NACHT, LRR and PYD domains-containing protein 1 (NLRP1) in Homo sapiens

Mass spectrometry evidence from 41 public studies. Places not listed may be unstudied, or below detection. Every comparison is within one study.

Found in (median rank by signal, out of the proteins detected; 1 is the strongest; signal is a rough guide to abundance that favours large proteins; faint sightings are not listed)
adrenal gland | no. 740 of 3600 (1 study)
iPSC-derived endothelial cells | no. 1500 of 6700 (1 study)
umbilical vein endothelial cells | no. 2400 of 6500 (1 study)
NCI-H929 cells | no. 2900 of 8500 (1 study)
1BR3-hTERT cells | no. 2900 of 7400 (1 study)
Merkel cell carcinoma xenograft tumor (Homo sapiens with Mus musculus) | no. 3600 of 11000 (1 study)
endothelial colony forming cells | no. 3300 of 8300 (1 study)
memory T cells | no. 2700 of 5500 (1 study)
EA.hy926 cells | no. 3300 of 7900 (2 studies, 3200 to 3500)
HUVEC | no. 3400 of 7700 (2 studies, 1200 to 5600)
naive T cells | no. 3000 of 5400 (1 study)
limbal epithelial stem cells | no. 2800 of 4100 (1 study)
MM.1S cells | no. 3800 of 7600 (2 studies, 2800 to 4800)
placenta barrier model | no. 3700 of 7000 (1 study)
MDA-MB-231 cells | no. 4500 of 9300 (5 studies, 4200 to 5900)
JJN-3 cells | no. 4300 of 8400 (1 study)
iPSC-derived microglia | no. 3900 of 6700 (2 studies, 3500 to 4300)
dermal microvascular endothelial cells | no. 4300 of 6500 (1 study)
mesenchymal stem cells | no. 4500 of 6900 (2 studies, 4300 to 4700)
cardiac endothelial cells | no. 5400 of 8400 (1 study)
kidney endothelial cells | no. 5500 of 8500 (1 study)
HT-1080 cells | no. 5700 of 8900 (1 study)
lung endothelial cells | no. 5600 of 8500 (1 study)
blood outgrowth endothelial cells | no. 5600 of 8300 (1 study)
aortic endothelial cells | no. 5800 of 8600 (1 study)
prostate cancer cells | no. 6500 of 9600 (1 study)

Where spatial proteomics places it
nucleus | NCI-H1975 cells

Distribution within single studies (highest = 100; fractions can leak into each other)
MDA-MB-231 cells 100, MDA-MB-468 cells 51, HCC1937 cells 43, SUM185PE cells 39, down to HCC1599 cells 37
TMD5 cells 100, KOPN-8 cells 89, COG-LL-355h cells 81, TALL-104 cells 80, down to RPMI-8402 cells 42

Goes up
TGS1 knockdown vs control shRNA — human acute myeloid leukaemia cells — 2.1x (n=3)
MG132 (from 2 h after infection) vs no MG132, in vaccinia virus infection at 12 h — human HFFF-TERT fibroblasts — 1.4x (n=3)
CTCF degradation by IAA (48 h) vs untreated — human SEM B-cell acute lymphoblastic leukemia cells carrying an auxin-inducible degron on CTCF — 1.5x (n=3)

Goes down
EBV infection (2 days) vs uninfected — primary B cells isolated from human peripheral blood and cultured — 1.7x (n=3)
EBV infection (4 days) vs uninfected — primary B cells isolated from human peripheral blood and cultured — 1.3x (n=3)
EBV infection (7 days) vs uninfected — primary B cells isolated from human peripheral blood and cultured — 1.5x (n=3)
EBV infection (14 days) vs uninfected — primary B cells isolated from human peripheral blood and cultured — 1.5x (n=3)
EBV infection (28 days) vs uninfected — primary B cells isolated from human peripheral blood and cultured — 1.8x (n=3)
DZNep vs vehicle, SARS-CoV-2 infected — primary normal human bronchial epithelial cells (NHBE) grown in culture — 1.6x (n=6)
narciclasine (24 h) vs DMSO — human HMC3 microglial cells — 3.5x (n=3)
DMAG-17 (3 days) vs untreated — proliferative early-passage human IMR90 lung fibroblasts — 2.6x (n=3)
iPSC 201B7 vs parental dermal fibroblasts — human induced pluripotent stem cells 201B7 vs human dermal fibroblasts HDF1388 in culture — quantified only in Fibroblasts (n=3)
palbociclib (7 days) vs DMSO, serum-free medium for the last 24 h — human MDA-MB-231 breast cancer cells — 1.5x (n=3)
E14 (1 µM, 18 h) vs DMSO — human MM.1S multiple myeloma cells — 1.9x (n=4)
TBXT-inhibiting DARPin D4 vs control DARPin E3_5, both with non-targeting sgRNA — human UM-Chor1 chordoma cells expressing Cas9 — 1.5x (n=3)

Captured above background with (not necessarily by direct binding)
NLRP1-FLAG pull-down vs GFP-FLAG pull-down — anti-FLAG pull-downs from human HEK293T cells expressing NLRP1-FLAG vs anti-FLAG pull-downs from human HEK293T cells expressing GFP-FLAG — 9x

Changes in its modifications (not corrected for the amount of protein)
T240 phosphorylation (Q9C000): 10% serum (10 min) vs untreated — human cardiac myocytes (HCM) in culture — 3.2x higher (n=4)